LPC 20:3

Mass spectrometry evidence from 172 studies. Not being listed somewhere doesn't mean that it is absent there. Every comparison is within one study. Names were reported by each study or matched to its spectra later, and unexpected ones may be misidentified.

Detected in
* blood plasma (Homo sapiens): 29 studies
* blood serum (Homo sapiens): 17 studies
* blood plasma (Mus musculus): 15 studies
* liver (Mus musculus): 14 studies
* blood serum (Mus musculus): 6 studies
* blood plasma (Rattus norvegicus): 5 studies
* kidney (Mus musculus): 4 studies
* feces (Homo sapiens): 3 studies
* sciatic nerve (Mus musculus): 3 studies
* blood serum (Rattus norvegicus): 3 studies
* breast cancer cell lines (Homo sapiens): 2 studies
* kidney cancer cell lines (Homo sapiens): 2 studies
* liver cancer cell lines (Homo sapiens): 2 studies
* prostate cancer cell lines (Homo sapiens): 2 studies
* stomach cancer cell lines (Homo sapiens): 2 studies
* thyroid cancer cells (Homo sapiens): 2 studies
* urinary tract cancer cells (Homo sapiens): 2 studies
* umbilical cord blood plasma (Homo sapiens): 2 studies
* left ventricle (Homo sapiens): 2 studies
* retina (Mus musculus): 2 studies
* skeletal muscle (Mus musculus): 2 studies
* cecal contents (Mus musculus): 2 studies
* heart (Mus musculus): 2 studies
* cerebral cortex (Mus musculus): 2 studies
* bone marrow-derived macrophages (Mus musculus): 2 studies
* lung airways (Mus musculus): 2 studies
* lung (Mus musculus): 2 studies
* CD8+ T cells (Mus musculus): 2 studies
* feces (Mus musculus): 2 studies
* colon (Rattus norvegicus): 2 studies
* liver (Rattus norvegicus): 2 studies
* feces (microbial community with Homo sapiens): 2 studies
* eggs (Aedes albopictus): 1 study
* blood plasma (Bos taurus): 1 study
* follicular fluid (Bos taurus): 1 study
* blood serum (Bos taurus): 1 study
* duodenum (Canis lupus familiaris): 1 study
* ileum (Canis lupus familiaris): 1 study
* colon (Canis lupus familiaris): 1 study
* rectum (Canis lupus familiaris): 1 study
* blood plasma (Canis lupus familiaris): 1 study
* mother bulb (Corydalis yanhusuo): 1 study
* son bulb (Corydalis yanhusuo): 1 study
* skeletal muscle (Danio rerio): 1 study
* fruit (Fragaria x ananassa): 1 study
* whole body (Haemonchus contortus): 1 study
* autonomic ganglia cancer cell lines (Homo sapiens): 1 study
* biliary tract cancer cell lines (Homo sapiens): 1 study
* bone cancer cell lines (Homo sapiens): 1 study
* central nervous system cancer cell lines (Homo sapiens): 1 study
* endometrium cancer cell lines (Homo sapiens): 1 study
* haematopoietic and lymphoid cancer cell lines (Homo sapiens): 1 study
* large intestine cancer cell lines (Homo sapiens): 1 study
* lung cancer cell lines (Homo sapiens): 1 study
* esophagus cancer cell lines (Homo sapiens): 1 study
* ovary cancer cell lines (Homo sapiens): 1 study
* pancreas cancer cell lines (Homo sapiens): 1 study
* pleura cancer cell lines (Homo sapiens): 1 study
* salivary gland cancer cell lines (Homo sapiens): 1 study
* skin cancer cell lines (Homo sapiens): 1 study
* soft tissue cancer cell lines (Homo sapiens): 1 study
* upper aerodigestive tract cancer cell lines (Homo sapiens): 1 study
* urine (Homo sapiens): 1 study
* dried blood spots (Homo sapiens): 1 study
* Huh-7 Lok cells (Homo sapiens): 1 study
* skeletal muscle (Homo sapiens): 1 study
* muscle (Homo sapiens): 1 study
* AML cell lines (Homo sapiens): 1 study
* B-cell ALL cell lines (Homo sapiens): 1 study
* B-cell lymphoma cell lines (Homo sapiens): 1 study
* CML cell lines (Homo sapiens): 1 study
* Ewing sarcoma cell lines (Homo sapiens): 1 study
* T-cell ALL cell lines (Homo sapiens): 1 study
* T-cell lymphoma cell lines (Homo sapiens): 1 study
* bile duct cancer cell lines (Homo sapiens): 1 study
* chondrosarcoma cell lines (Homo sapiens): 1 study
* colorectal cancer cell lines (Homo sapiens): 1 study
* endometrial cancer cell lines (Homo sapiens): 1 study
* esophageal cancer cell lines (Homo sapiens): 1 study
* giant cell tumor cells (Homo sapiens): 1 study
* glioma cells (Homo sapiens): 1 study
* other leukemia cell lines (Homo sapiens): 1 study
* NSCLC cell lines (Homo sapiens): 1 study
* small cell lung cancer cells (Homo sapiens): 1 study
* Burkitt lymphoma cell lines (Homo sapiens): 1 study
* diffuse large B-cell lymphoma cell lines (Homo sapiens): 1 study
* Hodgkin lymphoma cell lines (Homo sapiens): 1 study
* medulloblastoma cell lines (Homo sapiens): 1 study
* melanoma cell lines (Homo sapiens): 1 study
* multiple myeloma cells (Homo sapiens): 1 study
* neuroblastoma cell lines (Homo sapiens): 1 study
* osteosarcoma cell lines (Homo sapiens): 1 study
* ovarian cancer cell lines (Homo sapiens): 1 study
* pancreatic cancer cell lines (Homo sapiens): 1 study
* soft tissue sarcoma cells (Homo sapiens): 1 study
* upper aerodigestive cancer cells (Homo sapiens): 1 study
* K562 cells (Homo sapiens): 1 study
* iPSC-derived cardiomyocytes (Homo sapiens): 1 study
* dedifferentiated liposarcoma cells (Homo sapiens): 1 study
* breast milk (Homo sapiens): 1 study
* subcutaneous adipose tissue (Homo sapiens): 1 study
* visceral adipose tissue (Homo sapiens): 1 study
* jejunum lumen (Homo sapiens): 1 study
* liver (Homo sapiens): 1 study
* esophagus (Homo sapiens): 1 study
* 22Rv1 cells (Homo sapiens): 1 study
* induced pluripotent stem cells (Homo sapiens): 1 study
* pluripotent stem cells (Homo sapiens): 1 study
* definitive endoderm (Homo sapiens): 1 study
* anterior foregut endoderm (Homo sapiens): 1 study
* lung progenitor cells (Homo sapiens): 1 study
* hepatocytes (Homo sapiens): 1 study
* cord blood plasma (Homo sapiens): 1 study
* bone (Homo sapiens): 1 study
* brain organoids (Homo sapiens): 1 study
* adipose stem cells (Homo sapiens): 1 study
* HEK293T cells (Homo sapiens): 1 study
* superior frontal grey matter (Homo sapiens): 1 study
* superior frontal white matter (Homo sapiens): 1 study
* superior parietal grey matter (Homo sapiens): 1 study
* superior parietal white matter (Homo sapiens): 1 study
* thyroid (Homo sapiens): 1 study
* hippocampus (Homo sapiens): 1 study
* MDA-MB-231 cells (Homo sapiens): 1 study
* aortic valve (Homo sapiens): 1 study
* MCF-7 cells (Homo sapiens): 1 study
* A549 cells (Homo sapiens): 1 study
* ARPE-19 cells (Homo sapiens): 1 study
* MIA PaCa-2 cells (Homo sapiens): 1 study
* foreskin fibroblasts (Homo sapiens with human cytomegalovirus): 1 study
* Hep3B cells (Homo sapiens): 1 study
* HT-1080 cells (Homo sapiens): 1 study
* glioblastoma stem cells (Homo sapiens): 1 study
* white adipose tissue (Homo sapiens): 1 study
* leaf (Lactuca sativa): 1 study
* liver (Macaca fascicularis): 1 study
* hepatic portal vein serum (Macaca fascicularis): 1 study
* blood serum (Macaca fascicularis): 1 study
* fruit (Malus domestica): 1 study
* blood plasma (Mesocricetus auratus): 1 study
* whole animal (Metacarcinus magister): 1 study
* adrenal gland (Mus musculus): 1 study
* brown adipose tissue (Mus musculus): 1 study
* small intestine (Mus musculus): 1 study
* testis (Mus musculus): 1 study
* white adipose tissue (Mus musculus): 1 study
* gastric antrum (Mus musculus): 1 study
* gastric corpus (Mus musculus): 1 study
* dorsal root ganglion (Mus musculus): 1 study
* epididymal adipose tissue (Mus musculus): 1 study
* entorhinal cortex (Mus musculus): 1 study
* primary visual cortex (Mus musculus): 1 study
* cortical neurons (Mus musculus): 1 study
* cecal contents (Mus musculus with Eggerthella lenta): 1 study
* large intestine contents (Mus musculus): 1 study
* large intestine contents (Mus musculus with Eggerthella lenta): 1 study
* small intestine contents (Mus musculus): 1 study
* small intestine contents (Mus musculus with Eggerthella lenta): 1 study
* blood serum (Mus musculus with Toxoplasma gondii): 1 study
* lung (Mus musculus with Mycobacterium tuberculosis): 1 study
* brain (Mus musculus): 1 study
* adipose tissue (Mus musculus): 1 study
* inguinal adipose tissue (Mus musculus): 1 study
* perigonadal adipose tissue (Mus musculus): 1 study
* KPC cells (Mus musculus): 1 study
* heart ventricle (Mus musculus): 1 study
* mPDAC1 cells (Mus musculus): 1 study
* pancreatic cancer cells (Mus musculus): 1 study
* portal vein plasma (Mus musculus): 1 study
* cultured cells (Mycoplasma mycoides): 1 study
* white adipose tissue (Myotis lucifugus): 1 study
* leaf (Ocimum basilicum): 1 study
* blood serum (Oncorhynchus mykiss): 1 study
* supraspinatus muscle (Rattus norvegicus): 1 study
* intestinal neoplasm (Rattus norvegicus): 1 study
* hippocampus (Rattus norvegicus): 1 study
* hypothalamus (Rattus norvegicus): 1 study
* gastrocnemius muscle (Rattus norvegicus): 1 study
* skeletal muscle (vastus lateralis) (Rattus norvegicus): 1 study
* heart (Rattus norvegicus): 1 study
* kidney (Rattus norvegicus): 1 study
* adrenal gland (Rattus norvegicus): 1 study
* spleen (Rattus norvegicus): 1 study
* ovary (Rattus norvegicus): 1 study
* lung (Rattus norvegicus): 1 study
* brown adipose tissue (Rattus norvegicus): 1 study
* white adipose tissue (Rattus norvegicus): 1 study
* vena cava (Rattus norvegicus): 1 study
* fruit (Solanum lycopersicum): 1 study
* cultured cells (Trypanosoma brucei brucei): 1 study
* optic chiasm (Xenopus laevis): 1 study
* optic tectum (Xenopus laevis): 1 study

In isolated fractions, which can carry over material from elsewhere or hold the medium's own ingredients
* corpus luteum, lipid droplets (Bos taurus): 1 study
* endometrial mesenchymal stem cells, culture medium (Homo sapiens): 1 study
* HT-29 cells, culture medium (Homo sapiens): 1 study
* Caco-2 cells, culture medium (Homo sapiens): 1 study
* skeletal muscle, mitochondria (Homo sapiens): 1 study
* gastric corpus, isolated glands (Mus musculus): 1 study
* heart, mitochondria (Mus musculus): 1 study
* skeletal muscle, mitochondria (Mus musculus): 1 study
* blood plasma, lipoprotein fractions (Mus musculus): 1 study
* kidney cortex, mitochondria (Rattus norvegicus): 1 study

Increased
* tricuspid aortic valve tissue from female patients with fibro-calcific aortic valve disease | fibrotic vs mildly diseased section | 5.9× (n=6)
* tricuspid aortic valve tissue from female patients with fibro-calcific aortic valve disease | calcific vs mildly diseased section | 8.6× (n=6)
* tricuspid aortic valve tissue from male patients with fibro-calcific aortic valve disease | calcific vs mildly diseased section | 4× (n=8)
* bicuspid aortic valve tissue from female patients with fibro-calcific aortic valve disease | calcific vs mildly diseased section | 4.3× (n=4)
* bicuspid aortic valve tissue from male patients with fibro-calcific aortic valve disease | calcific vs mildly diseased section | 6.8× (n=4)
* blood plasma of fasted adult Beagle dogs in the tetracosactide study | tetracosactide (25 weeks) vs before treatment | 2.4× (n=6)
* blood plasma of healthy adult volunteers | enteral nutrition diet vs omnivore diet, day 5 | 1.6× (n=9)
* blood plasma of male Wistar rats | diet-induced obesity vs lean | 2.4× (n=4)
* blood plasma of adult male F344 rats | 8 weeks of endurance treadmill training vs 8 weeks sedentary control | 1.6× (n=5)
* serum of adult male C57BL/6 mice | high-fat diet vs chow diet, both with plain water | 1.9× (n=11)
* serum of adult male C57BL/6 mice | high-fat diet vs chow diet, both with plain water | 1.7× (n=11)
* human iPSC-derived brain organoids | PTEN, TP53, CDKN2A and CDKN2B knockout vs wild type, both 1 month old | 2.7× (n=5)
* activated splenic naive CD8+ T cells from male C57BL/6J mice, cultured with anti-CD3, anti-CD28 and IL-2 for 24 h | G6pd knockout vs G6pd control | 3.7× (n=3)
* cecal contents of C57BL/6J mice | metronidazole vs placebo, both on high-fat diet | 2.5× (n=4)
* cultured bloodstream-form Trypanosoma brucei brucei strain 427 cells | MMV688279 (0.5 µM, 5 h) vs DMSO | 1.6× (n=4)
* cultured bloodstream-form Trypanosoma brucei brucei strain 427 cells | MMV688776 (0.5 µM, 5 h) vs DMSO | 6.2× (n=3)
* cultured bloodstream-form Trypanosoma brucei brucei strain 427 cells | MMV688796 (0.5 µM, 5 h) vs DMSO | 9.6× (n=3)
* cultured bloodstream-form Trypanosoma brucei brucei strain 427 cells | MMV688797 (0.5 µM, 5 h) vs DMSO | 4.5× (n=4)
* cultured bloodstream-form Trypanosoma brucei brucei strain 427 cells | MMV688958 (0.5 µM, 5 h) vs DMSO | 6.9× (n=4)
* esophageal biopsy tissue from patients | esophageal adenocarcinoma vs healthy normal esophagus | 1.8× (n=10)
* stool of healthy adult volunteers | exclusive enteral nutrition diet vs omnivore diet | 2× (n=10)
* human feces | colorectal cancer vs healthy controls | 2× (n=30)
* feces of female C57BL/6J mice bearing subcutaneous tumors | high-cellulose purified diet vs low-fiber purified diet, both with anti-PD-1 | 3.7× (n=6)
* feces of female C57BL/6J mice bearing subcutaneous tumors | high-cellulose purified diet with 1.9% inulin vs low-fiber purified diet, both with anti-PD-1 | 2.5× (n=6)
* feces of female C57BL/6J mice bearing subcutaneous tumors | high-cellulose purified diet with 8% inulin vs low-fiber purified diet, both with anti-PD-1 | 3.4× (n=6)
* human RKI1 patient-derived glioblastoma stem cells | CMPD1 (25 µM, 14 days) persister cells vs untreated parent cells | 2.9× (n=3)
* left ventricle heart tissue of mice | infarct region 3 h after ischemia/reperfusion vs sham control | 3.5× (n=6)
* left ventricle heart tissue of mice | infarct region 24 h after ischemia/reperfusion vs sham control | 1.7× (n=6)
* ventricles of 26-week-old female mice | alkylglycerol diet vs standard chow, in dilated cardiomyopathy | 1.6× (n=7)
* ventricles of 26-week-old male mice | alkylglycerol diet vs standard chow, in dilated cardiomyopathy | 1.5× (n=8)
* liver of male C57BL/6J mice | aged (112 weeks) vs young (8 weeks) | 2.2× (n=5)
* liver of female humanized PPARa mice | PFOA vs vehicle | 2.6× (n=6)
* liver of male humanized PPARa mice | PFOA vs vehicle | 3× (n=5)
* mother bulbs of field-grown Corydalis yanhusuo | maturity period vs expansion period | 3× (n=3)
* human A+ erythrocyte cultures (pellets) | Babesia divergens infection vs uninfected | 2.4× (n=4)
* testis of 8-10 week old male C57BL/6J mice | Fads2 knockout vs wild type | 1.8× (n=3)

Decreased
* human A549 lung cancer cells with doxycycline-inducible NRF2 shRNA and rescue construct | full-length NRF2 vs luciferase construct, both with doxycycline | 1.6× (n=4)
* plasma of 36-week-old non-obese diabetic (NOD) mice | diabetic (type 1 diabetes) vs non-diabetic | 2.1× (n=30)
* blood plasma of adult male C57BL/6J mice | unfermented plant mixture vs vehicle, both on high-fat diet | 1.9× (n=10)
* blood plasma of adult male C57BL/6J mice | fermented plant mixture vs vehicle, both on high-fat diet | 1.9× (n=7)
* blood plasma of female golden Syrian hamsters | SARS-CoV-2 infection vs mock, day 4 | 2.3× (n=5)
* plasma of mice bearing A375 human melanoma xenografts | long-chain triglyceride ketogenic diet vs control diet | 1.6× (n=11)
* plasma of mice bearing WM3000 human melanoma xenografts | long-chain triglyceride ketogenic diet vs control diet | 1.8× (n=12)
* plasma of mice bearing WM3000 human melanoma xenografts | LCT-MCT ketogenic diet vs control diet | 1.5× (n=12)
* maternal blood plasma from pregnant women | delivery vs first trimester | 2.1× (n=56)
* plasma of pregnant women | delivery vs first trimester | 2× (n=44)
* blood plasma of adult intensive care unit patients | septic shock with gram-negative bloodstream infection vs ICU controls | 3.6× (n=21)
* blood plasma of rats fed a low-fat control diet | after meal vs before meal, control low-fat diet | 1.7× (n=10)
* blood plasma of rats fed a high-fat diet | after meal vs before meal, high-fat diet | 1.6× (n=10)
* blood plasma of rats fed a high-fat diet vs blood plasma of rats fed a low-fat control diet | high-fat diet vs low-fat control diet, before meal | 1.6× (n=10)
* blood plasma of rats fed a high-fat diet vs blood plasma of rats fed a low-fat control diet | high-fat diet vs low-fat control diet, after meal | 1.6× (n=10)
* blood plasma of Ldlr-/- mice fed a high-fat diet enriched in trans unsaturated fatty acids vs blood plasma of Ldlr-/- mice fed a high-fat diet enriched in cis unsaturated fatty acids | trans vs cis unsaturated high-fat diet | 1.9× (n=10)
* human blood plasma | pancreatic cancer vs healthy | 2.4× (n=104)
* serum of adult mice | TgLC vs TgL mice after tamoxifen, both fasted | 4.6× (n=4)
* serum of adult humans with gallstone disease vs serum of adult humans | gallstone disease with Liver-Gallbladder Damp-Heat syndrome vs healthy | 1.8× (n=28)
* bone marrow-derived macrophages differentiated in culture from C57BL/6J mice | TLR2 ligand (48 h) vs untreated | quantified only in untreated 48 h (n=4)
* bone marrow-derived macrophages differentiated in culture from C57BL/6J mice | TLR4 ligand (48 h) vs untreated | 1.6× (n=4)
* bone marrow-derived macrophages differentiated in culture from C57BL/6J mice | TLR7 ligand (48 h) vs untreated | quantified only in untreated 48 h (n=4)
* bone marrow-derived macrophages from C57BL/6J mice | TLR2 ligand (48 h) vs untreated | 1.6× (n=4)
* bone marrow-derived macrophages from C57BL/6J mice | TLR7 ligand (48 h) vs untreated | 2.3× (n=4)
* bone marrow-derived macrophages from C57BL/6J mice | TLR9 ligand (48 h) vs untreated | quantified only in WT untreated (n=4)
* bone marrow-derived macrophages from C57BL/6J mice, IFNAR knockout | TLR4 ligand vs untreated, in IFNAR knockout cells | quantified only in untreated (n=4)
* bone marrow-derived macrophages from C57BL/6J mice, IFNAR knockout | TLR4 ligand plus interferon-gamma vs untreated, in IFNAR knockout cells | quantified only in untreated (n=4)
* bone marrow-derived macrophages from mice | LPS plus IFNγ vs untreated | 4× (n=4)
* brown adipose tissue of 8-10 week old male C57BL/6J mice | Fads2 knockout vs wild type | 8.2× (n=3)
* cecal contents of male 129S6 mice fed a high-fat diet vs cecal contents of male C57BL/6J mice fed a high-fat diet | 129S6 vs C57BL/6J | 2.1× (n=6)
* 11-day-old eggs of Aedes albopictus | diapause-inducing short-day vs diapause-averting long-day photoperiod | 2.1× (n=4)
* stool of healthy adult volunteers | vegan diet vs omnivore diet | 2× (n=8)
* feces of infants and young children | age 24 months vs birth | 7.2× (n=40)
* kidney of 8-10 week old male C57BL/6J mice | Fads2 knockout vs wild type | 6.6× (n=3)
* liver of 8-10 week old male C57BL/6J mice | Fads2 knockout vs wild type | 3.9× (n=3)
* liver of adult male mice | acute 1% CCl4 vs olive oil control | 1.7× (n=6)
* liver of TgL and TgLC transgenic mice injected with tamoxifen | TgLC (tamoxifen-induced LIF) vs TgL control, both fasted | 2.8× (n=8)
* lung of adult female BALB/c mice | 12 weeks after Mycobacterium tuberculosis infection vs uninfected | 1.7× (n=5)
* femoral muscle of male C57BL/6J mice | aged (112 weeks) vs young (8 weeks) | 1.5× (n=5)
* white adipose tissue of 8-10 week old male C57BL/6J mice | Fads2 knockout vs wild type | 4.9× (n=3)

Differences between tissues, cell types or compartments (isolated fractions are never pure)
* Homo sapiens | cord blood vs first trimester maternal plasma | 3.9× higher (n=44)
* Mus musculus | gastric corpus vs gastric antrum | 4.9× higher (n=6)
* Mus musculus | liver vs kidney, both saline-treated | 2.8× higher (n=5)